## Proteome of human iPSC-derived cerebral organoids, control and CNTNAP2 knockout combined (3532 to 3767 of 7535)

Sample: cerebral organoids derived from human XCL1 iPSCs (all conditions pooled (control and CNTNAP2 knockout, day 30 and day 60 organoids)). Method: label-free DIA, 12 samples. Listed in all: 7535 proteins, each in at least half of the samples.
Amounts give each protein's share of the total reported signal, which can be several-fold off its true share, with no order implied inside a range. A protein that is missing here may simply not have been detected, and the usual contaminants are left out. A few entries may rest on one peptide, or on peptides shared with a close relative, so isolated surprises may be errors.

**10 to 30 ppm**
- Protein AATF (AATF)
- A-kinase anchor protein 8 (AKAP8)
- Dolichyl-phosphate beta-glucosyltransferase (ALG5)
- Ankyrin-1 (ANK1)
- Ankyrin repeat domain-containing protein 17 (ANKRD17)
- tRNA endonuclease ANKZF1 (ANKZF1)
- Apoptotic protease-activating factor 1 (APAF1)
- Arfaptin-2 (ARFIP2)
- Rho GTPase-activating protein 21 (ARHGAP21)
- AT-rich interactive domain-containing protein 2 (ARID2)
- AT-rich interactive domain-containing protein 4B (ARID4B)
- ADP-ribosylation factor-like protein 6-interacting protein 6 (ARL6IP6)
- Arylsulfatase B (ARSB)
- Arsenite methyltransferase (AS3MT)
- Endoplasmic reticulum transmembrane helix translocase (ATP13A1)
- Calcium-transporting ATPase type 2C member 1 (ATP2C1)
- Aurora kinase B (AURKB)
- Breast cancer anti-estrogen resistance protein 1 (BCAR1)
- BET1 homolog (BET1)
- Biogenesis of lysosome-related organelles complex 1 subunit 2 (BLOC1S2)
- Ribosome biogenesis protein BMS1 homolog (BMS1)
- Ribosome biogenesis protein BOP1 (BOP1)
- Serine hydrolase BPHL (BPHL)
- Nucleosome-remodeling factor subunit BPTF (BPTF)
- Serine/threonine-protein kinase B-raf (BRAF)
- Lys-63-specific deubiquitinase BRCC36 (BRCC3)
- Serine/threonine-protein kinase BRSK2 (BRSK2)
- Protein BUD31 homolog (BUD31)
- Uncharacterized protein C11orf98 (C11orf98)
- Ashwin (C2orf49)
- Calbindin (CALB1)
- Calcium/calmodulin-dependent protein kinase type 1D (CAMK1D)
- Catalase (CAT)
- E3 ubiquitin-protein ligase CBL-B (CBLB)
- Carbonyl reductase [NADPH] 3 (CBR3)
- Chromobox protein homolog 2 (CBX2)
- Mitochondrial potassium channel (CCDC51)
- Girdin (CCDC88A)
- CD82 antigen (CD82)
- Chromodomain-helicase-DNA-binding protein 1-like (CHD1L)
- Charged multivesicular body protein 7 (CHMP7)
- Cyclin-dependent kinases regulatory subunit 2 (CKS2)
- Clustered mitochondria protein homolog (CLUH)
- CCR4-NOT transcription complex subunit 10 (CNOT10)
- CCR4-NOT transcription complex subunit 9 (CNOT9)
- Conserved oligomeric Golgi complex subunit 1 (COG1)
- Heme A synthase COX15 (COX15)
- Cytochrome c oxidase subunit 7B, mitochondrial (COX7B)
- Carboxypeptidase E (CPE)
- Protein CutA (CUTA)
- CUX1
- Pre-mRNA-splicing factor CWC22 homolog (CWC22)
- Disheveled-associated activator of morphogenesis 1 (DAAM1)
- DDB1- and CUL4-associated factor 1 (DCAF1)
- DNA damage-binding protein 2 (DDB2)
- D-dopachrome decarboxylase (DDT)
- Probable ATP-dependent RNA helicase DDX27 (DDX27)
- Sphingolipid delta(4)-desaturase DES1 (DEGS1)
- Deoxyribose-phosphate aldolase (DERA)
- Endoribonuclease Dicer (DICER1)
- Disks large homolog 3 (DLG3)
- Dynein axonemal assembly factor 5 (DNAAF5)
- DnaJ homolog subfamily C member 13 (DNAJC13)
- DnaJ homolog subfamily C member 17 (DNAJC17)
- Deoxynucleotidyltransferase terminal-interacting protein 2 (DNTTIP2)
- EH domain-binding protein 1 (EHBP1)
- EH domain-containing protein 4 (EHD4)
- Engulfment and cell motility protein 2 (ELMO2)
- ER membrane protein complex subunit 8 (EMC8)
- Ephrin type-A receptor 2 (EPHA2)
- Endoplasmic reticulum aminopeptidase 1 (ERAP1)
- Constitutive coactivator of PPAR-gamma-like protein 1 (FAM120A)
- Protein FAM3C (FAM3C)
- F-box/WD repeat-containing protein 9 (FBXW9)
- FRAS1-related extracellular matrix protein 2 (FREM2)
- Alpha-(1,6)-fucosyltransferase (FUT8)
- Polypeptide N-acetylgalactosaminyltransferase 11 (GALNT11)
- Galactose-1-phosphate uridylyltransferase (GALT)
- Gem-associated protein 6 (GEMIN6)
- Guided entry of tail-anchored proteins factor 1 (GET1)
- Glutamine--fructose-6-phosphate aminotransferase [isomerizing] 2 (GFPT2)
- DNA replication complex GINS protein SLD5 (GINS4)
- Protein GPR107 (GPR107)
- Alanine aminotransferase 2 (GPT2)
- Glutathione S-transferase C-terminal domain-containing protein (GSTCD)
- Transcription initiation factor IIB (GTF2B)
- Hypermethylated in cancer 1 protein (HIC1)
- Abasic site processing protein HMCES (HMCES)
- High mobility group protein 20A (HMG20A)
- Hippocalcin-like protein 4 (HPCAL4)
- HCLS1-binding protein 3 (HS1BP3)
- Heparan sulfate 2-O-sulfotransferase 1 (HS2ST1)
- Heat shock 70 kDa protein 12B (HSPA12B)
- Hsp70-binding protein 1 (HSPBP1)
- Insulin-like growth factor-binding protein 3 (IGFBP3)
- Immunoglobulin superfamily member 8 (IGSF8)
- U3 small nucleolar ribonucleoprotein protein IMP4 (IMP4)
- Inositol polyphosphate-4-phosphatase type I A (INPP4A)
- Integrator complex subunit 3 (INTS3)
- Immunoglobulin superfamily containing leucine-rich repeat protein 2 (ISLR2)
- T-cell immunomodulatory protein (ITFG1)
- Integrin alpha-1 (ITGA1)
- Histone acetyltransferase KAT7 (KAT7)
- Keratinocyte-associated transmembrane protein 2 (KCT2)
- Chromosome-associated kinesin KIF4A (KIF4A)
- Endoribonuclease LACTB2 (LACTB2)
- Lipopolysaccharide-responsive and beige-like anchor protein (LRBA)
- Leucine-rich repeat and calponin homology domain-containing protein 1 (LRCH1)
- Leucine-rich repeat-containing protein 17 (LRRC17)
- Protein mab-21-like 2 (MAB21L2)
- Mitogen-activated protein kinase kinase kinase 4 (MAP3K4)
- MAP kinase-activated protein kinase 2 (MAPKAPK2)
- Serine/threonine-protein kinase MARK1 (MARK1)
- Methyl-CpG-binding domain protein 4 (MBD4)
- Calcium uniporter protein, mitochondrial (MCU)
- Enoyl-[acyl-carrier-protein] reductase, mitochondrial (MECR)
- Mediator of RNA polymerase II transcription subunit 20 (MED20)
- RNA N(6)-adenosine-methyltransferase METTL16 (METTL16)
- METTL7A
- [F-actin]-monooxygenase MICAL3 (MICAL3)
- MICAL-like protein 1 (MICALL1)
- E3 ubiquitin-protein ligase Midline-1 (MID1)
- Proliferation marker protein Ki-67 (MKI67)
- Matrix metalloproteinase-15 (MMP15)
- Adenylyltransferase and sulfurtransferase MOCS3 (MOCS3)
- Mortality factor 4-like protein 2 (MORF4L2)
- Mannose-P-dolichol utilization defect 1 protein (MPDU1)
- Large ribosomal subunit protein uL14m (MRPL14)
- Large ribosomal subunit protein bL17m (MRPL17)
- Large ribosomal subunit protein mL44 (MRPL44)
- Large ribosomal subunit protein mL45 (MRPL45)
- Large ribosomal subunit protein mL46 (MRPL46)
- Large ribosomal subunit protein mL48 (MRPL48)
- Large ribosomal subunit protein mL49 (MRPL49)
- Ribosome-recycling factor, mitochondrial (MRRF)
- Phosphatidylinositol-3,5-bisphosphate 3-phosphatase MTMR2 (MTMR2)
- Methionine synthase (MTR)
- Mitochondrial transcription rescue factor 1 (MTRES1)
- Matrix-remodeling-associated protein 7 (MXRA7)
- Myosin-binding protein H (MYBPH)
- c-Myc-binding protein (MYCBP)
- Myosin-14 (MYH14)
- N-alpha-acetyltransferase 25, NatB auxiliary subunit (NAA25)
- N-alpha-acetyltransferase 30 (NAA30)
- Neurocan core protein (NCAN)
- Nuclear receptor corepressor 1 (NCOR1)
- NADH dehydrogenase [ubiquinone] iron-sulfur protein 6, mitochondrial (NDUFS6)
- NADH dehydrogenase [ubiquinone] iron-sulfur protein 8, mitochondrial (NDUFS8)
- Nucleolar complex protein 3 homolog (NOC3L)
- Polynucleotide 5'-hydroxyl-kinase NOL9 (NOL9)
- Nucleolar protein 9 (NOP9)
- Atrial natriuretic peptide receptor 3 (NPR3)
- Nuclear receptor-binding protein 2 (NRBP2)
- Ribosome biogenesis protein NSA2 homolog (NSA2)
- Numb-like protein (NUMBL)
- Mitochondrial inner membrane protein OXA1L (OXA1L)
- Phosphoprotein associated with glycosphingolipid-enriched microdomains 1 (PAG1)
- Bifunctional 3'-phosphoadenosine 5'-phosphosulfate synthase 2 (PAPSS2)
- GPI inositol-deacylase (PGAP1)
- Phosphoglycerate kinase 2 (PGK2)
- Phosphatase and actin regulator 4 (PHACTR4)
- PHD finger protein 20-like protein 1 (PHF20L1)
- PIH1 domain-containing protein 1 (PIH1D1)
- Phosphatidylinositol 4-phosphate 3-kinase C2 domain-containing subunit beta (PIK3C2B)
- Membrane-associated phosphatidylinositol transfer protein 1 (PITPNM1)
- Polyribonucleotide nucleotidyltransferase 1, mitochondrial (PNPT1)
- DNA polymerase epsilon subunit 3 (POLE3)
- DNA-directed RNA polymerase II subunit RPB4 (POLR2D)
- Ribonucleases P/MRP protein subunit POP1 (POP1)
- Prolyl endopeptidase-like (PREPL)
- Receptor-type tyrosine-protein phosphatase delta (PTPRD)
- Poliovirus receptor (PVR)
- Glutaminyl-peptide cyclotransferase-like protein (QPCTL)
- Rab5 GDP/GTP exchange factor (RABGEF1)
- Guanine nucleotide exchange factor MSS4 (RABIF)
- Ribonucleoprotein PTB-binding 2 (RAVER2)
- RNA-binding protein 33 (RBM33)
- RNA-binding protein 6 (RBM6)
- Rabenosyn-5 (RBSN)
- RCC1-like G exchanging factor-like protein (RCC1L)
- Replication factor C subunit 1 (RFC1)
- Telomere-associated protein RIF1 (RIF1)
- Rho family-interacting cell polarization regulator 1 (RIPOR1)
- Regulator of microtubule dynamics protein 3 (RMDN3)
- Ribosomal protein eL42-like (RPL36AL)
- Selenoprotein F (SELENOF)
- Leukocyte elastase inhibitor (SERPINB1)
- Pigment epithelium-derived factor (SERPINF1)
- Protein shisa-2 homolog (SHISA2)
- Monocarboxylate transporter 8 (SLC16A2)
- Mitochondrial carnitine/acylcarnitine carrier protein (SLC25A20)
- Solute carrier family 2, facilitated glucose transporter member 3 (SLC2A3)
- SWI/SNF-related matrix-associated actin-dependent regulator of chromatin subfamily A containing DEAD/H box 1 (SMARCAD1)
- Nonsense-mediated mRNA decay factor SMG9 (SMG9)
- Synaptosomal-associated protein 23 (SNAP23)
- SPATA5
- SPATS2-like protein (SPATS2L)
- Signal transducer and activator of transcription 5B (STAT5B)
- Syntaxin-17 (STX17)
- Switch-associated protein 70 (SWAP70)
- Synergin gamma (SYNRG)
- Transforming acidic coiled-coil-containing protein 2 (TACC2)
- Translational activator of cytochrome c oxidase 1 (TACO1)
- Transgelin (TAGLN)
- RISC-loading complex subunit TARBP2 (TARBP2)
- TBC1 domain family member 4 (TBC1D4)
- T-complex protein 11-like protein 2 (TCP11L2)
- Mitochondrial import inner membrane translocase subunit Tim23 (TIMM23)
- Tubulointerstitial nephritis antigen-like (TINAGL1)
- Transducin-like enhancer protein 3 (TLE3)
- Translation machinery-associated protein 16 (TMA16)
- Transmembrane protein 214 (TMEM214)
- Transmembrane protein 231 (TMEM231)
- DGAT1/2-independent enzyme synthesizing storage lipids (TMEM68)
- Trimethyllysine dioxygenase, mitochondrial (TMLHE)
- Transmembrane and ubiquitin-like domain-containing protein 1 (TMUB1)
- Troponin T, fast skeletal muscle (TNNT3)
- Mitochondrial import receptor subunit TOM7 homolog (TOMM7)
- Thiopurine S-methyltransferase (TPMT)
- TRAF-type zinc finger domain-containing protein 1 (TRAFD1)
- Trafficking protein particle complex subunit 9 (TRAPPC9)
- tRNA (guanine(10)-N(2))-methyltransferase TRMT11 (TRMT11)
- Ubiquitin/ISG15-conjugating enzyme E2 L6 (UBE2L6)
- Regulator of nonsense transcripts 3B (UPF3B)
- Ubiquitin carboxyl-terminal hydrolase 15 (USP15)
- Spermatogenesis-defective protein 39 homolog (VIPAS39)
- Vam6/Vps39-like protein (VPS39)
- Vacuolar protein sorting-associated protein 51 homolog (VPS51)
- WW domain-containing adapter protein with coiled-coil (WAC)
- WD repeat-containing protein 36 (WDR36)
- Tyrosine--tRNA ligase, mitochondrial (YARS2)
- YTH domain-containing family protein 1 (YTHDF1)
- mRNA decay activator protein ZFP36L1 (ZFP36L1)
- Zinc finger MYM-type protein 4 (ZMYM4)
- Zinc finger protein 512B (ZNF512B)
- Cytoplasmic 60S subunit biogenesis factor ZNF622 (ZNF622)